## Zbtb17 Zinc finger and BTB domain-containing protein 17 in Mus musculus [Q60821]

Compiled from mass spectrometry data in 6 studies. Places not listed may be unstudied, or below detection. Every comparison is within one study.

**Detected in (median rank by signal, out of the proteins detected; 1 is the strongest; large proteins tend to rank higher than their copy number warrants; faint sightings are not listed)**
splenic red pulp macrophages; no. 3100 of 6400 (1 study)
immortalized bone marrow-derived macrophages; no. 2900 of 4900 (1 study)

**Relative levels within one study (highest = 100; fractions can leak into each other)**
fractions of neural stem cells: nucleus 100, whole 32, cytosol 24

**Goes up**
activated vs naive [primary B cells from mouse lymph nodes]: 1.6x (n=3)
FOXK1 overexpression vs empty vector, both activated with CD3/CD28 for 48 h [primary CD4+ T cells from mice transduced with a Foxk1 vector vs primary CD4+ T cells from mice transduced with an empty vector]: 1.6x (n=4)

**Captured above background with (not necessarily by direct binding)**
Klf2 pull-down vs control pull-down [nuclear extracts of mouse embryonic stem cells incubated with beads]: 2.9x (n=2, technical repeats)

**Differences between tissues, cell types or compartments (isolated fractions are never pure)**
nucleus vs whole cell input [mouse neural stem cells]: 3.1x higher (n=4)
nucleus vs cytosol [mouse neural stem cells]: 4.1x higher (n=4)